**Rattus norvegicus Pola2 – DNA polymerase alpha subunit B**

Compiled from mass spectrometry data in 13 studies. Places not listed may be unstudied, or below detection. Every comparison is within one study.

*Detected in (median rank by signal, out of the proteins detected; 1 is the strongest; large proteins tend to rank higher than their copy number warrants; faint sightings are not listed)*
- PC12 cells: #940 of 3900 (1 study)
- heart primordium: #1400 of 7200 (1 study)
- thymus: #1400 of 3800 (1 study)
- primitive heart tube: #2000 of 7100 (1 study)
- astrocytes: #1600 of 3700 (1 study)
- INS-1 832/13 cells: #1600 of 3200 (1 study)
- R28 cells: #2000 of 4200 (1 study)
- INS-1 cells: #2300 of 5000 (1 study)
- INS-1E cells: #3500 of 10000 (1 study)
- RCS cells: #2200 of 3400 (1 study)
- NR8383 cells: #4000 of 6000 (1 study)
- cultured neuronal cells: #4300 of 6300 (1 study)

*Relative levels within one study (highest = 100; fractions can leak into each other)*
- fractions of INS-1E cells: cytoplasm 100, whole 62, membranes 27, nucleus 20

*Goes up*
- lung tissue of rats | 24 h after oleic acid vs before treatment | 1.6x (n=3)

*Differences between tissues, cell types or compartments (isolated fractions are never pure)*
- Rattus norvegicus INS-1E cells | membrane fraction vs total lysate | 2.8x lower (n=3)
- Rattus norvegicus INS-1E cells | nucleus vs total lysate | 3x lower (n=3)

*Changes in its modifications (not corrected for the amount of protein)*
- T127 phosphorylation (O89043): differentiated rat L6 myotubes | hyperosmotic stress vs untreated | 2.4x lower (n=3)
- T130 phosphorylation (O89043): differentiated rat L6 myotubes | hyperosmotic stress vs untreated | 2.2x lower (n=3)